Title: Pou2af1, POU domain class 2-associating factor 1 in Mus musculus

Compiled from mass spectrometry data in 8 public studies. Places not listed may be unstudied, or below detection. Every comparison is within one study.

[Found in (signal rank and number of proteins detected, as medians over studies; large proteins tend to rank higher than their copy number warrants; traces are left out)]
- bone marrow pro/pre-B cells — #2100 of 4200 (1 study)
- marginal zone B cells — #2400 of 4900 (1 study)
- splenic marginal zone B cells — #2400 of 4900 (1 study)
- B cells — #3200 of 6000 (1 study)
- spleen B cells — #3500 of 5300 (1 study)
- spleen — #5400 of 8300 (3 studies, 5000 to 5900)

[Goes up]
- Myc knockout vs control [splenic follicular B cells from mice, sorted and activated in culture with anti-IgM and IL-4 for 24 h]: 6.7x (n=3)
- anti-CD40 + IL-4 (40 h) vs naive [B cells purified from lymph nodes of adult C57BL/6 mice]: 1.7x (n=3)
- CD3/CD28 stimulation for 48 h vs not stimulated, Foxk1 knockout [CD8+ T cells from wild-type mice]: 3.3x (n=4)

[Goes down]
- activated vs naive [primary B cells from mouse lymph nodes]: 1.7x (n=3)
- leukemia with heterozygous mutant IL7R vs control pro/pre-B cells [sorted CD45-intermediate B220-intermediate IgM-negative pro- and pre-B cell precursors from bone marrow of mice]: 1.6x (n=3)
- leukemia with homozygous mutant IL7R vs control pro/pre-B cells [sorted CD45-intermediate B220-intermediate IgM-negative pro- and pre-B cell precursors from bone marrow of mice]: 2.1x (n=3)
- cold (5 °C) vs thermoneutral (30 °C), 3 weeks [subcutaneous white adipose tissue of male C57BL/6J mice]: 2.5x (n=5)